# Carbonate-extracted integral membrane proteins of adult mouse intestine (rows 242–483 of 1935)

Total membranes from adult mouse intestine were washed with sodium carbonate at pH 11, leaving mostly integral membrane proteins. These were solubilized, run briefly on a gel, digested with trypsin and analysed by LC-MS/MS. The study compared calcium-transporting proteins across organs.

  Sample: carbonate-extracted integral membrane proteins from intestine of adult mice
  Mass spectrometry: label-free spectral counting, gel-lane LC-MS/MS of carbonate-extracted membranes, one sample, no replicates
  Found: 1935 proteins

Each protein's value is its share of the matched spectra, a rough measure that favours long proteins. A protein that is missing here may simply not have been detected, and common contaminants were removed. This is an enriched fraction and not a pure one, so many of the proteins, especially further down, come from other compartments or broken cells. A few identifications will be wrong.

rank	gene_name	protein	amount (ppm)
242	Atp2a1	Sarcoplasmic/endoplasmic reticulum calcium ATPase 1	960
243	Dpep1	Dipeptidase 1	960
244	Cox5b	Cytochrome c oxidase subunit 5B, mitochondrial	960
245	Tmem214	Transmembrane protein 214	960
246	Golgb1	Golgb1 protein	960
247	Tap1	Antigen peptide transporter 1	960
248	Mgst1	Microsomal glutathione S-transferase 1	960
249	Atp2b1	Plasma membrane calcium-transporting ATPase 1	960
250	Apmap	Adipocyte plasma membrane-associated protein	960
251	Gna13	Guanine nucleotide-binding protein subunit alpha-13	930
252	H2-Ab1	H-2 class II histocompatibility antigen, A beta chain	930
253	Slc26a6	Solute carrier family 26 member 6	930
254	Pon2	Serum paraoxonase/arylesterase 2	930
255	Slc25a45	Solute carrier family 25 member 45	930
256	Gnb2	Guanine nucleotide-binding protein G(I)/G(S)/G(T) subunit beta-2	930
257	Hmox2	Heme oxygenase 2	930
258	Ugt1a1	UDP-glucuronosyltransferase 1A1	930
259	Galnt1	Polypeptide N-acetylgalactosaminyltransferase 1	930
260	Lman2	Vesicular integral-membrane protein VIP36	930
261	Gucy2c	Guanylyl cyclase C	930
262	Tapbp	Tapasin	930
263	Galnt4	Polypeptide N-acetylgalactosaminyltransferase 4	900
264	Ndufb9	NADH dehydrogenase [ubiquinone] 1 beta subcomplex subunit 9	900
265	Mvp	Major vault protein	900
266	Btnl6	Butyrophilin-like 6	900
267	Atp2a3	Sarcoplasmic/endoplasmic reticulum calcium ATPase 3	900
268	Rmdn3	Regulator of microtubule dynamics protein 3	900
269	Sec22b	Vesicle-trafficking protein SEC22b	900
270	Abhd12	Lysophosphatidylserine lipase ABHD12	900
271	Vcp	Transitional endoplasmic reticulum ATPase	900
272	Lgals9	Galectin-9	900
273	Rpl5	Large ribosomal subunit protein uL18	900
274	Opa1	Dynamin-like GTPase OPA1, mitochondrial	900
275	Exoc3l4	Exocyst complex component 3-like protein 4	900
276	Dhrs7b	Dehydrogenase/reductase SDR family member 7B	900
277	Sqor	Sulfide:quinone oxidoreductase, mitochondrial	900
278	Acox1	Peroxisomal acyl-coenzyme A oxidase 1	900
279	Samm50	Sorting and assembly machinery component 50 homolog	900
280	Rpl7	Large ribosomal subunit protein uL30	870
281	Clca1	Calcium-activated chloride channel regulator 1	870
282	Pkm	Pyruvate kinase PKM	870
283	Chdh	Choline dehydrogenase, mitochondrial	870
284	Fmo4	Dimethylaniline monooxygenase [N-oxide-forming] 4	870
285	Rab14	Ras-related protein Rab-14	870
286	Hsp90ab1	Heat shock protein HSP 90-beta	870
287	Apoa4	Apolipoprotein A-IV	870
288	Krt18	Keratin, type I cytoskeletal 18	870
289	Hk1	Hexokinase-1	870
290	Glud1	Glutamate dehydrogenase 1, mitochondrial	870
291	Hsd17b4	Peroxisomal multifunctional enzyme type 2	870
292	Golm1	Golgi membrane protein 1	870
293	Epx	Eosinophil peroxidase	840
294	Rab6a	Ras-related protein Rab-6A	840
295	Slc25a15	Mitochondrial ornithine transporter 1	840
296	Ktn1	Kinectin	840
297	Lpgat1	Acyl-CoA:lysophosphatidylglycerol acyltransferase 1	840
298	Ndufs3	NADH dehydrogenase [ubiquinone] iron-sulfur protein 3, mitochondrial	840
299	Erbin	Erbin	840
300	Sel1l	Protein sel-1 homolog 1	840
301	Atp5f1c	ATP synthase F(1) complex subunit gamma, mitochondrial	840
302	Erlin1	Erlin-1	840
303	Rpl7a	Large ribosomal subunit protein eL8	840
304	Ezr	Ezrin	840
305	Gfpt1	Glutamine--fructose-6-phosphate aminotransferase [isomerizing] 1	840
306	Heph	Hephaestin	840
307	Kif5b	Kinesin-1 heavy chain	840
308	Clptm1	Putative lipid scramblase CLPTM1	840
309	Atp6v1a	V-type proton ATPase catalytic subunit A	840
310	Lrrc59	Leucine-rich repeat-containing protein 59	840
311	Rdh7	Retinol dehydrogenase 7	810
312	Rab5c	Ras-related protein Rab-5C	810
313	Slc25a20	Mitochondrial carnitine/acylcarnitine carrier protein	810
314	Tmed10	Transmembrane emp24 domain-containing protein 10	810
315	Aifm1	Apoptosis-inducing factor 1, mitochondrial	810
316	Ermp1	Endoplasmic reticulum metallopeptidase 1	810
317	Ano10	Anoctamin-10	810
318	Slc2a2	Solute carrier family 2, facilitated glucose transporter member 2	810
319	Tbl2	Transducin beta-like protein 2	810
320	Abcb7	Iron-sulfur clusters transporter ABCB7, mitochondrial	810
321	H2-D1	H-2 class I histocompatibility antigen, D-B alpha chain	810
322	Rap1b	Ras-related protein Rap-1b	810
323	Rab2a	Ras-related protein Rab-2A	810
324	Pcyt1a	Choline-phosphate cytidylyltransferase A	810
325	Rpl10	Large ribosomal subunit protein uL16	810
326	Golga5	Golgin subfamily A member 5	810
327	Abcg5	ATP-binding cassette sub-family G member 5	780
328	Pigs	GPI-anchor transamidase component PIGS	780
329	Fcgbp	Mucin-2	780
330	Gm49368	Predicted gene, 49368	780
331	Prdx1	Peroxiredoxin-1	780
332	Btnl1	Butyrophilin-like protein 1	780
333	Zmpste24	CAAX prenyl protease 1 homolog	780
334	Hsp90b1	Endoplasmin	780
335	Lpcat3	Lysophospholipid acyltransferase 5	780
336	Uqcrfs1	Cytochrome b-c1 complex subunit Rieske, mitochondrial	780
337	Chchd3	MICOS complex subunit Mic19	780
338	Cdhr2	Cadherin-related family member 2	780
339	Dgat1	Diacylglycerol O-acyltransferase 1	780
340	Pls1	Plastin-1	780
341	Scarb2	Lysosome membrane protein 2	780
342	Slc43a2	Large neutral amino acids transporter small subunit 4	780
343	Ndufa10	NADH dehydrogenase [ubiquinone] 1 alpha subcomplex subunit 10, mitochondrial	780
344	Slc7a8	Large neutral amino acids transporter small subunit 2	780
345	Cyp2c55	Cytochrome P450 2C55	780
346	Atp7a	Copper-transporting ATPase 1	750
347	Cyp4f16	Cytochrome P450 CYP4F16	750
348	Sdha	Succinate dehydrogenase [ubiquinone] flavoprotein subunit, mitochondrial	750
349	Tmed9	Transmembrane emp24 domain-containing protein 9	750
350	Lbr	Delta(14)-sterol reductase LBR	750
351	Galnt2	Polypeptide N-acetylgalactosaminyltransferase 2	750
352	Apool	MICOS complex subunit Mic27	750
353	Sec63	Translocation protein SEC63 homolog	750
354	St14	Suppressor of tumorigenicity 14 protein homolog	750
355	Asph	Aspartyl/asparaginyl beta-hydroxylase	750
356	Tkt	Transketolase	750
357	Atad1	Outer mitochondrial transmembrane helix translocase	750
358	Rab7a	Ras-related protein Rab-7a	750
359	Itgb2	Integrin beta-2	750
360	Alcam	CD166 antigen	720
361	Galnt6	Polypeptide N-acetylgalactosaminyltransferase 6	720
362	Rdh11	Retinol dehydrogenase 11	720
363	Lima1	LIM domain and actin-binding protein 1	720
364	Tmed4	Transmembrane emp24 domain-containing protein 4	720
365	Cavin1	Caveolae-associated protein 1	720
366	Slc25a1	Tricarboxylate transport protein, mitochondrial	720
367	Mgst3	Glutathione S-transferase 3, mitochondrial	720
368	Cant1	Soluble calcium-activated nucleotidase 1	720
369	Surf4	Surfeit locus protein 4	720
370	Copa	Coatomer subunit alpha	720
371	Tor1aip2	Torsin-1A-interacting protein 2	720
372	Ckmt1	Creatine kinase U-type, mitochondrial	720
373	Slc25a13	Electrogenic aspartate/glutamate antiporter SLC25A13, mitochondrial	720
374	Slc4a7	Sodium bicarbonate cotransporter 3	720
375	Tm9sf1	Transmembrane 9 superfamily member 1	690
376	Tm9sf4	Transmembrane 9 superfamily member 4	690
377	Cux1	Protein CASP	690
378	Hm13	Signal peptide peptidase	690
379	Smpd2	Sphingomyelin phosphodiesterase 2	690
380	Faf2	FAS-associated factor 2	690
381	Duox2	NAD(P)H oxidase (H2O2-forming)	690
382	Atp6v0a2	V-type proton ATPase 116 kDa subunit a 2	690
383	Vdac3	Non-selective voltage-gated ion channel VDAC3	690
384	Agpat3	1-acyl-sn-glycerol-3-phosphate acyltransferase gamma	690
385	Dnajc11	DnaJ homolog subfamily C member 11	690
386	Pigt	GPI-anchor transamidase component PIGT	690
387	Adam10	Disintegrin and metalloproteinase domain-containing protein 10	690
388	Atl3	Atlastin-3	690
389	Cd36	Platelet glycoprotein 4	690
390	Apoa1	Apolipoprotein A-I	690
391	Lrrc1	Leucine-rich repeat-containing protein 1	690
392	Ggt1	Glutathione hydrolase 1 proenzyme	690
393	Chp1	Calcineurin B homologous protein 1	690
394	Pcyox1	Prenylcysteine oxidase 1	690
395	Ndufa8	NADH dehydrogenase [ubiquinone] 1 alpha subcomplex subunit 8	690
396	Tmx2	Thioredoxin-related transmembrane protein 2	690
397	Lmnb2	Lamin-B2	690
398	Dcakd	Dephospho-CoA kinase domain-containing protein	660
399	Gdpd1	Lysophospholipase D GDPD1	660
400	Igha	Immunoglobulin heavy constant alpha	660
401	Lmna	Prelamin-A/C	660
402	Pm20d1	N-fatty-acyl-amino acid synthase/hydrolase PM20D1	660
403	Mgat1	Alpha-1,3-mannosyl-glycoprotein 2-beta-N-acetylglucosaminyltransferase	660
404	Dsg2	Desmoglein-2	660
405	Pgrmc1	Membrane-associated progesterone receptor component 1	660
406	Rab11b	Ras-related protein Rab-11B	660
407	Tcirg1	V-type proton ATPase subunit a	660
408	Mep1a	Meprin A subunit alpha	660
409	Adh1	Alcohol dehydrogenase 1	660
410	Itga2	Integrin alpha-2	660
411	Srpra	Signal recognition particle receptor subunit alpha	660
412	Comt	Catechol O-methyltransferase	660
413	Chp2	Calcineurin B homologous protein 2	660
414	Ptgfrn	Prostaglandin F2 receptor negative regulator	660
415	Jup	Junction plakoglobin	660
416	Flnb	Filamin-B	660
417	Cyb5a	Cytochrome b5	660
418	Pex14	Peroxisomal membrane protein PEX14	660
419	Ndufv2	NADH dehydrogenase [ubiquinone] flavoprotein 2, mitochondrial	660
420	Slc6a19	Sodium-dependent neutral amino acid transporter B(0)AT1	660
421	Far2	Fatty acyl-CoA reductase 2	660
422	Slc16a10	Monocarboxylate transporter 10	660
423	Dnajb12	DnaJ homolog subfamily B member 12	660
424	Hspa9	Stress-70 protein, mitochondrial	660
425	Fut8	Alpha-(1,6)-fucosyltransferase	660
426	Itpr1	Inositol 1,4,5-trisphosphate-gated calcium channel ITPR1	660
427	Hadhb	Trifunctional enzyme subunit beta, mitochondrial	660
428	Esyt2	Extended synaptotagmin-2	660
429	Gosr1	Golgi SNAP receptor complex member 1	660
430	Slc16a1	Monocarboxylate transporter 1	660
431	Ptgs1	Prostaglandin G/H synthase 1	660
432	Fmo2	Dimethylaniline monooxygenase [N-oxide-forming] 2	660
433	Odr4	Protein odr-4 homolog	660
434	Nup210	Nuclear pore membrane glycoprotein 210	630
435	Man1a2	Mannosyl-oligosaccharide 1,2-alpha-mannosidase IB	630
436	Fndc3a	Fibronectin type-III domain-containing protein 3A	630
437	Sptlc1	Serine palmitoyltransferase 1	630
438	Fn1	Fibronectin	630
439	Abhd16a	Phosphatidylserine lipase ABHD16A	630
440	Slc33a1	Acetyl-coenzyme A transporter 1	630
441	Bsg	Basigin	630
442	Mgam2-ps	Sucrase-isomaltase, intestinal	630
443	Prkcd	Protein kinase C delta type	630
444	Plin3	Perilipin-3	630
445	Anxa2	Annexin A2	630
446	Gnai3	Guanine nucleotide-binding protein G(i) subunit alpha-3	630
447	H3-3a	Histone H3.3	630
448	Galnt3	Polypeptide N-acetylgalactosaminyltransferase 3	630
449	Cyp2c68	Cytochrome P450, family 2, subfamily c, polypeptide 68	630
450	Ociad1	OCIA domain-containing protein 1	630
451	Cpd	Carboxypeptidase D	630
452	Spcs2	Signal peptidase complex subunit 2	630
453	Atp2b4	Plasma membrane calcium-transporting ATPase 4	630
454	Rac1	Ras-related C3 botulinum toxin substrate 1	630
455	Tln1	Talin-1	630
456	Abcg2	Broad substrate specificity ATP-binding cassette transporter ABCG2	630
457	Cox6b1	Cytochrome c oxidase subunit 6B1	630
458	Rpl6	Large ribosomal subunit protein eL6	630
459	Itgav	Integrin alpha-V	630
460	Preb	Guanine nucleotide-exchange factor SEC12	600
461	Cd74	H-2 class II histocompatibility antigen gamma chain	600
462	Aldob	Fructose-bisphosphate aldolase B	600
463	Gnb1	Guanine nucleotide-binding protein G(I)/G(S)/G(T) subunit beta-1	600
464	Fkbp8	Peptidyl-prolyl cis-trans isomerase FKBP8	600
465	Pex6	Peroxisomal ATPase PEX6	600
466	Tgfbi	Transforming growth factor-beta-induced protein ig-h3	600
467	Aldh1b1	Aldehyde dehydrogenase X, mitochondrial	600
468	Ndufa13	NADH dehydrogenase [ubiquinone] 1 alpha subcomplex subunit 13	600
469	Nsdhl	Sterol-4-alpha-carboxylate 3-dehydrogenase, decarboxylating	600
470	Tmpo	Lamina-associated polypeptide 2, isoforms beta/delta/epsilon/gamma	600
471	Ndufs8	NADH dehydrogenase [ubiquinone] iron-sulfur protein 8, mitochondrial	600
472	Susd2	Sushi domain-containing protein 2	600
473	Stim1	Stromal interaction molecule 1	600
474	Itga1	Integrin alpha-1	600
475	Cox6a1	Cytochrome c oxidase subunit 6A1, mitochondrial	600
476	Gpa33	Cell surface A33 antigen	600
477	Ldha	L-lactate dehydrogenase A chain	600
478	Cox6c	Cytochrome c oxidase subunit 6C	600
479	Coro1c	Coronin-1C	600
480	Rpl17	Large ribosomal subunit protein uL22	600
481	Tufm	Elongation factor Tu, mitochondrial	600
482	Rhot1	Mitochondrial Rho GTPase 1	600
483	Lnpep	Leucyl-cystinyl aminopeptidase	600